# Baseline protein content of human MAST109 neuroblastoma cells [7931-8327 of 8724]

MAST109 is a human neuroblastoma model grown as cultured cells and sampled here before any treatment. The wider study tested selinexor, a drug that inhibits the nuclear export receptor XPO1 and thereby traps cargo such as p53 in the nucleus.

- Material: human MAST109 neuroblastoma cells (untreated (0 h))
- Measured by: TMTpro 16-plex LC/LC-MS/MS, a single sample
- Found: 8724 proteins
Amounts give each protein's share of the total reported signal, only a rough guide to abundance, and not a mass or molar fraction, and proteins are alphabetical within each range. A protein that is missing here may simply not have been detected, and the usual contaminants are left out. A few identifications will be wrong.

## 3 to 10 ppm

| Gene | Name |
| --- | --- |
| ABHD11 | sn-1-specific diacylglycerol lipase ABHD11 |
| ABHD17B | Alpha/beta hydrolase domain-containing protein 17B |
| ACOT8 | Acyl-coenzyme A thioesterase 8 |
| ACOX3 | Peroxisomal acyl-coenzyme A oxidase 3 |
| ACSL5 | Long-chain-fatty-acid--CoA ligase 5 |
| AMMECR1L | AMMECR1-like protein |
| AMOTL1 | Angiomotin-like protein 1 |
| ANKH | Mineralization regulator ANKH |
| ANKRD27 | Ankyrin repeat domain-containing protein 27 |
| ANKRD34A | Ankyrin repeat domain-containing protein 34A |
| ANO5 | Anoctamin-5 |
| ARC | Activity-regulated cytoskeleton-associated protein |
| ARL2BP | ADP-ribosylation factor-like protein 2-binding protein |
| ARL4D | ADP-ribosylation factor-like protein 4D |
| ARLN | Sarcoplasmic/endoplasmic reticulum calcium ATPase regulator ARLN |
| ARMC9 | LisH domain-containing protein ARMC9 |
| ATRNL1 | Attractin-like protein 1 |
| ATXN7 | Ataxin-7 |
| AUH | Methylglutaconyl-CoA hydratase, mitochondrial |
| B7Z5Y7 | cDNA FLJ53090, moderately similar to RNA-binding motif, single-stranded-interacting protein 2 |
| BICRAL | BRD4-interacting chromatin-remodeling complex-associated protein-like |
| BORCS7 | BLOC-1-related complex subunit 7 |
| BSDC1 | BSD domain-containing protein 1 |
| CD248 | Endosialin |
| CD99 | CD99 antigen |
| CDT1 | DNA replication factor Cdt1 |
| CEP72 | Centrosomal protein of 72 kDa |
| CEPT1 | Choline/ethanolaminephosphotransferase 1 |
| CLCN6 | H(+)/Cl(-) exchange transporter 6 |
| CNOT6L | CCR4-NOT transcription complex subunit 6-like |
| COX20 | Cytochrome c oxidase assembly protein COX20, mitochondrial |
| CPEB3 | Cytoplasmic polyadenylation element-binding protein 3 |
| CPLANE1 | Ciliogenesis and planar polarity effector 1 |
| CRAMP1 | Protein cramped-like |
| CREBZF | CREB/ATF bZIP transcription factor |
| CRELD2 | Protein disulfide isomerase CRELD2 |
| DCUN1D4 | DCN1-like protein 4 |
| DENND11 | DENN domain-containing protein 11 |
| DGKD | Diacylglycerol kinase delta |
| DLG4 | Disks large homolog 4 |
| DNAH10 | Dynein heavy chain 10, axonemal |
| EGFR | Epidermal growth factor receptor |
| EMC6 | ER membrane protein complex subunit 6 |
| EMC6_3572398_124aa |  |
| ENKD1 | Enkurin domain-containing protein 1 |
| ENTPD5 | Nucleoside diphosphate phosphatase ENTPD5 |
| EPS8 | Epidermal growth factor receptor kinase substrate 8 |
| ERO1B | ERO1-like protein beta |
| FBN2 | Fibrillin-2 |
| FBXW4 | F-box/WD repeat-containing protein 4 |
| FMNL1 | Formin-like protein 1 |
| FOXN2 | Forkhead box protein N2 |
| FRMPD1 | FERM and PDZ domain-containing protein 1 |
| GET4 | Golgi to ER traffic protein 4 homolog |
| GPBP1 | Vasculin |
| GPR107 | Protein GPR107 |
| GRIA4 | Glutamate receptor 4 |
| GTF2A1 | Transcription initiation factor IIA subunit 1 |
| GULP1 | PTB domain-containing engulfment adapter protein 1 |
| HYCC2 | Hyccin 2 |
| INAVA | Innate immunity activator protein |
| IQSEC2 | IQ motif and SEC7 domain-containing protein 2 |
| IRAK1 | Interleukin-1 receptor-associated kinase 1 |
| IRX2 | Iroquois-class homeodomain protein IRX-2 |
| ISCA2 | Iron-sulfur cluster assembly 2 homolog, mitochondrial |
| ITFG2 | KICSTOR complex protein ITFG2 |
| JMJD4 | 2-oxoglutarate and iron-dependent oxygenase JMJD4 |
| KAZN | Kazrin |
| KIAA2012 | Uncharacterized protein KIAA2012 |
| L3HYPDH | Trans-3-hydroxy-L-proline dehydratase |
| LAMA1 | Laminin subunit alpha-1 |
| LGMN | Legumain |
| LIMD1 | LIM domain-containing protein 1 |
| LIPE | Hormone-sensitive lipase |
| LRRC8D | Volume-regulated anion channel subunit LRRC8D |
| METTL14 | N(6)-adenosine-methyltransferase non-catalytic subunit METTL14 |
| MGAT4B | Alpha-1,3-mannosyl-glycoprotein 4-beta-N-acetylglucosaminyltransferase B |
| MICAL2 | [F-actin]-monooxygenase MICAL2 |
| MOCS1 | Molybdenum cofactor biosynthesis protein 1 |
| MRM1 | rRNA methyltransferase 1, mitochondrial |
| MROH1 | Maestro heat-like repeat-containing protein family member 1 |
| MYT1L | Myelin transcription factor 1-like protein |
| N4BP2L1 | NEDD4-binding protein 2-like 1 |
| NAT1 | Arylamine N-acetyltransferase 1 |
| NDST1 | Bifunctional heparan sulfate N-deacetylase/N-sulfotransferase 1 |
| NECTIN2 | Nectin-2 |
| NFAT5_69600141_102aa |  |
| NFYB | Nuclear transcription factor Y subunit beta |
| NUDT6 | Nucleoside diphosphate-linked moiety X motif 6 |
| ODAD4 | Outer dynein arm-docking complex subunit 4 |
| OPHN1 | Oligophrenin-1 |
| PCBD2 | Pterin-4-alpha-carbinolamine dehydratase 2 |
| PCDHA1 | Protocadherin alpha-1 |
| PCDHGB2 | Protocadherin gamma-B2 |
| PDZD11 | PDZ domain-containing protein 11 |
| PIAS1 | E3 SUMO-protein ligase PIAS1 |
| POLR3K | DNA-directed RNA polymerase III subunit RPC10 |
| POP7 | Ribonuclease P protein subunit p20 |
| PRNP | Major prion protein |
| Q8N2N5 | cDNA FLJ90097 fis, clone HEMBA1005929, weakly similar to H.sapiens serine/threonine protein kinase EMK |
| RAD54L | DNA repair and recombination protein RAD54-like |
| RAPGEF3 | Rap guanine nucleotide exchange factor 3 |
| RBMS2 | RNA-binding motif, single-stranded-interacting protein 2 |
| RHBDD3 | Rhomboid domain-containing protein 3 |
| RPP40 | Ribonuclease P protein subunit p40 |
| RTEL1 | Regulator of telomere elongation helicase 1 |
| RTN4R | Reticulon-4 receptor |
| SCN4A | Sodium channel protein type 4 subunit alpha |
| SCN9A | Sodium channel protein type 9 subunit alpha |
| SCRT2 | Transcriptional repressor scratch 2 |
| SDHAF2 | Succinate dehydrogenase assembly factor 2, mitochondrial |
| SDHC | Succinate dehydrogenase cytochrome b560 subunit, mitochondrial |
| SEC14L2 | SEC14-like protein 2 |
| SELENOO | Protein adenylyltransferase SelO, mitochondrial |
| SELENOT | Thioredoxin reductase-like selenoprotein T |
| SESN1 | Sestrin-1 |
| SFXN4 | Sideroflexin-4 |
| SH3RF1 | E3 ubiquitin-protein ligase SH3RF1 |
| SHANK1 | SH3 and multiple ankyrin repeat domains protein 1 |
| SHC1 | SHC-transforming protein 1 |
| SIRT3 | NAD-dependent protein deacetylase sirtuin-3, mitochondrial |
| SLC25A17 | Peroxisomal membrane protein PMP34 |
| SLC33A1 | Acetyl-coenzyme A transporter 1 |
| SLC38A5 | Sodium-coupled neutral amino acid transporter 5 |
| SLC41A3 | Solute carrier family 41 member 3 |
| SMURF1 | E3 ubiquitin-protein ligase SMURF1 |
| SNX14 | Sorting nexin-14 |
| SOWAHC | Ankyrin repeat domain-containing protein SOWAHC |
| STAT2 | Signal transducer and activator of transcription 2 |
| TAB3 | TGF-beta-activated kinase 1 and MAP3K7-binding protein 3 |
| TBC1D17 | TBC1 domain family member 17 |
| TBC1D22A | TBC1 domain family member 22A |
| TCHP | Trichoplein keratin filament-binding protein |
| TFDP2 | Transcription factor Dp-2 |
| TGFB1I1 | Transforming growth factor beta-1-induced transcript 1 protein |
| TMCC3 | Transmembrane and coiled-coil domain protein 3 |
| TMEM135 | Transmembrane protein 135 |
| TMLHE | Trimethyllysine dioxygenase, mitochondrial |
| TNFAIP8 | Tumor necrosis factor alpha-induced protein 8 |
| TPMT | Thiopurine S-methyltransferase |
| TPO | Thyroid peroxidase |
| TRAPPC14 | Trafficking protein particle complex subunit 14 |
| TRIM39 | E3 ubiquitin-protein ligase TRIM39 |
| TRIM67 | Tripartite motif-containing protein 67 |
| TSPAN7 | Tetraspanin-7 |
| TST | Thiosulfate sulfurtransferase |
| TTC9 | Tetratricopeptide repeat protein 9A |
| TXNDC15 | Thioredoxin domain-containing protein 15 |
| UNKL | Putative E3 ubiquitin-protein ligase UNKL |
| UQCC4 | Ubiquinol-cytochrome c reductase complex assembly factor 4 |
| ZBTB5 | Zinc finger and BTB domain-containing protein 5 |
| ZKSCAN4 | Zinc finger protein with KRAB and SCAN domains 4 |
| ZNF227 | Zinc finger protein 227 |
| ZNF26 | Zinc finger protein 26 |
| ZNF282 | Zinc finger protein 282 |
| ZNF316 | Zinc finger protein 316 |
| ZNF385D | Zinc finger protein 385D |
| ZNF444 | Zinc finger protein 444 |
| ZNF496 | Zinc finger protein 496 |
| ZNF518A | Zinc finger protein 518A |
| ZNF627 | Zinc finger protein 627 |
| ZNF827 | Zinc finger protein 827 |
| ZSCAN2 | Zinc finger and SCAN domain-containing protein 2 |

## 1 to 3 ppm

| Gene | Protein |
| --- | --- |
| A0A2R8Y471 | Ral guanine nucleotide dissociation stimulator |
| ABCB5 | ATP-binding cassette sub-family B member 5 |
| ABCD1 | ATP-binding cassette sub-family D member 1 |
| ABHD5 | 1-acylglycerol-3-phosphate O-acyltransferase ABHD5 |
| ACVR1B | Activin receptor type-1B |
| ADAM11 | Disintegrin and metalloproteinase domain-containing protein 11 |
| ADCY6 | Adenylate cyclase type 6 |
| ADPRH | ADP-ribosylhydrolase ARH1 |
| AGPAT2 | 1-acyl-sn-glycerol-3-phosphate acyltransferase beta |
| ALDH1L1 | Cytosolic 10-formyltetrahydrofolate dehydrogenase |
| ALG2 | Alpha-1,3/1,6-mannosyltransferase ALG2 |
| AMZ2 | Archaemetzincin-2 |
| AP4B1 | AP-4 complex subunit beta-1 |
| ARHGEF28 | Rho guanine nucleotide exchange factor 28 |
| ARID3A | AT-rich interactive domain-containing protein 3A |
| ARID3B | AT-rich interactive domain-containing protein 3B |
| ARL5B | ADP-ribosylation factor-like protein 5B |
| ARSK | Arylsulfatase K |
| ASIC1 | Acid-sensing ion channel 1 |
| ATP5MF | ATP synthase F(0) complex subunit f, mitochondrial |
| B3GNTL1 | Queuosine-tRNA galactosyltransferase |
| B4DV17 | cDNA FLJ53209, weakly similar to Mus musculus centromere protein T (Cenpt), mRNA |
| BDH1 | D-beta-hydroxybutyrate dehydrogenase, mitochondrial |
| BICC1 | Protein bicaudal C homolog 1 |
| BLZF1 | Golgin-45 |
| BRMS1 | Breast cancer metastasis-suppressor 1 |
| BTG3 | Protein BTG3 |
| BTN3A3 | Butyrophilin subfamily 3 member A3 |
| C1GALT1 | Glycoprotein-N-acetylgalactosamine 3-beta-galactosyltransferase 1 |
| C8orf82 | UPF0598 protein C8orf82 |
| CARNS1 | Carnosine synthase 1 |
| CASD1 | N-acetylneuraminate (7)9-O-acetyltransferase |
| CBX6 | Chromobox protein homolog 6 |
| CCDC102A | Coiled-coil domain-containing protein 102A |
| CCDC106 | Coiled-coil domain-containing protein 106 |
| CCNC | Cyclin-C |
| CCND3 | G1/S-specific cyclin-D3 |
| CD200 | OX-2 membrane glycoprotein |
| CDCA3 | Cell division cycle-associated protein 3 |
| CDKN1C | Cyclin-dependent kinase inhibitor 1C |
| CDKN2A | Cyclin-dependent kinase inhibitor 2A |
| CENPK | Centromere protein K |
| CENPS | Centromere protein S |
| CENPT | Centromere protein T |
| CFAP97 | Cilia- and flagella-associated protein 97 |
| CHKA | Choline kinase alpha |
| CHRNA5 | Neuronal acetylcholine receptor subunit alpha-5 |
| CHST3 | Carbohydrate sulfotransferase 3 |
| CLK4 | Dual specificity protein kinase CLK4 |
| CNTN2 | Contactin-2 |
| COMMD6 | COMM domain-containing protein 6 |
| COTL1 | Coactosin-like protein |
| COX18 | Cytochrome c oxidase assembly protein COX18, mitochondrial |
| CREB5 | Cyclic AMP-responsive element-binding protein 5 |
| CTSH | Pro-cathepsin H |
| CYBA | Cytochrome b-245 light chain |
| CYHR1 | Cysteine and histidine-rich protein 1 |
| DCC | Netrin receptor DCC |
| DCUN1D3 | DCN1-like protein 3 |
| DDN | Dendrin |
| DERL2 | Derlin-2 |
| EBAG9 | Receptor-binding cancer antigen expressed on SiSo cells |
| EEPD1 | Endonuclease/exonuclease/phosphatase family domain-containing protein 1 |
| EHD2 | EH domain-containing protein 2 |
| EIF2AK1 | Eukaryotic translation initiation factor 2-alpha kinase 1 |
| ELF2 | ETS-related transcription factor Elf-2 |
| EMILIN3 | EMILIN-3 |
| EPG5 | Ectopic P granules protein 5 homolog |
| EXOSC3 | Exosome complex component RRP40 |
| EXT1 | Exostosin-1 |
| FAM102B_109102804_437aa |  |
| FAM184A | Protein FAM184A |
| FAM234B | Protein FAM234B |
| FAM83D | Protein FAM83D |
| FANCG | Fanconi anemia group G protein |
| FBXO21 | F-box only protein 21 |
| FGD5 | FYVE, RhoGEF and PH domain-containing protein 5 |
| FNIP2 | Folliculin-interacting protein 2 |
| FRMD6 | FERM domain-containing protein 6 |
| FSTL1 | Follistatin-related protein 1 |
| FUT11 | GDP-fucose protein O-fucosyltransferase 4 |
| GABBR1 | Gamma-aminobutyric acid type B receptor subunit 1 |
| GGNBP2 | Gametogenetin-binding protein 2 |
| GLI2 | Zinc finger protein GLI2 |
| GLYCTK | Glycerate kinase |
| GNB5 | Guanine nucleotide-binding protein subunit beta-5 |
| GRIA2 | Glutamate receptor 2 |
| GZF1 | GDNF-inducible zinc finger protein 1 |
| HABP2 | Factor VII-activating protease |
| HAGHL | Hydroxyacylglutathione hydrolase-like protein |
| HAND1 | Heart- and neural crest derivatives-expressed protein 1 |
| HEG1 | Protein HEG homolog 1 |
| HLA-C | HLA class I histocompatibility antigen, C alpha chain |
| HSPBAP1 | HSPB1-associated protein 1 |
| HYLS1 | Centriolar and ciliogenesis-associated protein HYLS1 |
| IFI44 | Interferon-induced protein 44 |
| IFRD2 | Interferon-related developmental regulator 2 |
| IFT22 | Intraflagellar transport protein 22 homolog |
| ITGB3BP | Centromere protein R |
| KATNIP | Katanin-interacting protein |
| KCNH1 | Voltage-gated delayed rectifier potassium channel KCNH1 |
| KIAA0753 | Protein moonraker |
| KLHL26 | Kelch-like protein 26 |
| KPTN | KICSTOR complex protein kaptin |
| LCP1 | Plastin-2 |
| LGALS3 | Galectin-3 |
| LIN52 | Protein lin-52 homolog |
| LIN7B | Protein lin-7 homolog B |
| LIX1L | LIX1-like protein |
| LLPH | Protein LLP homolog |
| LRRC4C | Leucine-rich repeat-containing protein 4C |
| LRRTM1 | Leucine-rich repeat transmembrane neuronal protein 1 |
| LYSMD1 | LysM and putative peptidoglycan-binding domain-containing protein 1 |
| MAN2A1 | Alpha-mannosidase 2 |
| MARCHF7 | E3 ubiquitin-protein ligase MARCHF7 |
| MEGF6 | Multiple epidermal growth factor-like domains protein 6 |
| Mgu | Uroporphyrinogen-III synthase |
| MINDY4 | Probable ubiquitin carboxyl-terminal hydrolase MINDY-4 |
| MITD1 | MIT domain-containing protein 1 |
| MRC2 | C-type mannose receptor 2 |
| MRPS14 | Small ribosomal subunit protein uS14m |
| MRPS21 | Small ribosomal subunit protein bS21m |
| MTFR1 | Mitochondrial fission regulator 1 |
| MTFR1L | Mitochondrial fission regulator 1-like |
| MTHFD2L | Bifunctional methylenetetrahydrofolate dehydrogenase/cyclohydrolase 2, mitochondrial |
| MTRF1 | Peptide chain release factor 1, mitochondrial |
| MTSS1 | Protein MTSS 1 |
| NFATC4 | Nuclear factor of activated T-cells, cytoplasmic 4 |
| NMNAT2 | Nicotinamide/nicotinic acid mononucleotide adenylyltransferase 2 |
| NOPCHAP1 | NOP protein chaperone 1 |
| NPRL3 | GATOR1 complex protein NPRL3 |
| NUDT14 | Uridine diphosphate glucose pyrophosphatase NUDT14 |
| OGG1 | N-glycosylase/DNA lyase |
| OIP5 | Protein Mis18-beta |
| PABIR1 | PPP2R1A-PPP2R2A-interacting phosphatase regulator 1 |
| PANX1 | Pannexin-1 |
| PCDHGA3 | Protocadherin gamma-A3 |
| PCDHGB7 | Protocadherin gamma-B7 |
| PDE4D | 3',5'-cyclic-AMP phosphodiesterase 4D |
| PHACTR2 | Phosphatase and actin regulator 2 |
| PHLDB2 | Pleckstrin homology-like domain family B member 2 |
| PIAS4 | E3 SUMO-protein ligase PIAS4 |
| PLA2G6 | 85/88 kDa calcium-independent phospholipase A2 |
| PPP1R37 | Protein phosphatase 1 regulatory subunit 37 |
| PPP1R3E | Protein phosphatase 1 regulatory subunit 3E |
| PPT2 | Lysosomal thioesterase PPT2 |
| PRDM8 | PR domain zinc finger protein 8 |
| PRKAB2 | 5'-AMP-activated protein kinase subunit beta-2 |
| PROS1 | Vitamin K-dependent protein S |
| PTPRG | Receptor-type tyrosine-protein phosphatase gamma |
| PWWP2B | PWWP domain-containing protein 2B |
| PXMP2 | Peroxisomal membrane protein 2 |
| QSOX1 | Sulfhydryl oxidase 1 |
| R3HCC1L | Coiled-coil domain-containing protein R3HCC1L |
| RANBP17 | Ran-binding protein 17 |
| RASSF3 | Ras association domain-containing protein 3 |
| RCAN1 | Calcipressin-1 |
| RCBTB1 | RCC1 and BTB domain-containing protein 1 |
| REEP6 | Receptor expression-enhancing protein 6 |
| RHPN2 | Rhophilin-2 |
| RND3 | Rho-related GTP-binding protein RhoE |
| RNF146 | E3 ubiquitin-protein ligase RNF146 |
| RNF5 | E3 ubiquitin-protein ligase RNF5 |
| RORA | Nuclear receptor ROR-alpha |
| RORB | Nuclear receptor ROR-beta |
| RPP25L | Ribonuclease P protein subunit p25-like protein |
| RPS6KC1 | Ribosomal protein S6 kinase delta-1 |
| RTN4RL2 | Reticulon-4 receptor-like 2 |
| SAMSN1 | SAM domain-containing protein SAMSN-1 |
| SAV1 | Protein salvador homolog 1 |
| SCARA3 | Scavenger receptor class A member 3 |
| SCN2A | Sodium channel protein type 2 subunit alpha |
| SCYL3 | Protein-associating with the carboxyl-terminal domain of ezrin |
| SDHD | Succinate dehydrogenase [ubiquinone] cytochrome b small subunit, mitochondrial |
| SECISBP2L | Selenocysteine insertion sequence-binding protein 2-like |
| SLC30A5 | Proton-coupled zinc antiporter SLC30A5 |
| SLC6A8 | Sodium- and chloride-dependent creatine transporter 1 |
| SMPD2 | Sphingomyelin phosphodiesterase 2 |
| SNAPC2 | snRNA-activating protein complex subunit 2 |
| SNAPIN | SNARE-associated protein Snapin |
| SOX5 | Transcription factor SOX-5 |
| SRRM4 | Serine/arginine repetitive matrix protein 4 |
| SS18L1 | Calcium-responsive transactivator |
| SSBP2 | Single-stranded DNA-binding protein 2 |
| STK11 | Serine/threonine-protein kinase STK11 |
| STK32C | Serine/threonine-protein kinase 32C |
| TADA2B | Transcriptional adapter 2-beta |
| TBC1D19 | TBC1 domain family member 19 |
| TBC1D31 | TBC1 domain family member 31 |
| TBC1D7 | TBC1 domain family member 7 |
| TDRD7 | Tudor domain-containing protein 7 |
| TEDC1 | Tubulin epsilon and delta complex protein 1 |
| TET3 | Methylcytosine dioxygenase TET3 |
| TFE3 | Transcription factor E3 |
| TGIF2 | Homeobox protein TGIF2 |
| TIGD2 | Tigger transposable element-derived protein 2 |
| TMED1 | Transmembrane emp24 domain-containing protein 1 |
| TMEFF1 | Tomoregulin-1 |
| TMEM98 | Transmembrane protein 98 |
| TMT1A | Thiol S-methyltransferase TMT1A |
| TMTC2 | Protein O-mannosyl-transferase TMTC2 |
| TPBG | Trophoblast glycoprotein |
| TRAF4 | TNF receptor-associated factor 4 |
| TRAPPC5 | Trafficking protein particle complex subunit 5 |
| TRIM26 | Tripartite motif-containing protein 26 |
| TRIM65 | E3 ubiquitin-protein ligase TRIM65 |
| TTC9B | Tetratricopeptide repeat protein 9B |
| TULP3 | Tubby-related protein 3 |
| TUSC2 | Tumor suppressor candidate 2 |
| TWIST1 | Twist-related protein 1 |
| TXNDC16 | Thioredoxin domain-containing protein 16 |
| TYW5 | tRNA wybutosine-synthesizing protein 5 |
| USP35 | Ubiquitin carboxyl-terminal hydrolase 35 |
| USP54 | Ubiquitin carboxyl-terminal hydrolase 54 |
| UVSSA | UV-stimulated scaffold protein A |
| WDR20 | WD repeat-containing protein 20 |
| ZBTB1 | Zinc finger and BTB domain-containing protein 1 |
| ZBTB14 | Zinc finger and BTB domain-containing protein 14 |
| ZBTB4 | Zinc finger and BTB domain-containing protein 4 |
| ZCCHC4 | rRNA N(6)-adenosine-methyltransferase ZCCHC4 |
| ZCRB1 | Zinc finger CCHC-type and RNA-binding motif-containing protein 1 |
| ZFAT | Zinc finger protein ZFAT |
| ZFP3 | Zinc finger protein 3 homolog |
| ZIK1 | Zinc finger protein interacting with ribonucleoprotein K |
| ZNF146 | Zinc finger protein OZF |
| ZNF239 | Zinc finger protein 239 |
| ZNF260 | Zinc finger protein 260 |
| ZNF263 | Zinc finger protein 263 |
| ZNF486 | Zinc finger protein 486 |
| ZNF550 | Zinc finger protein 550 |
| ZNF564 | Zinc finger protein 564 |
| ZNF654 | Zinc finger protein 654 |
| ZNF691 | Zinc finger protein 691 |
| ZNF704 | Zinc finger protein 704 |